Cystatin fetuin-B-type domain-containing protein (FETUB), Felis catus

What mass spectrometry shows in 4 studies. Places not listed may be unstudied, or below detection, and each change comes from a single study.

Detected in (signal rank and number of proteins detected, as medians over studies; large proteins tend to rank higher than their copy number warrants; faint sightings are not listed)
* blood serum; #100 of 860 (2 studies, 74 to 130)
* connective tissue; #660 of 1800 (1 study)
* renal medulla; #850 of 2400 (1 study)
* renal cortex; #1400 of 2600 (1 study)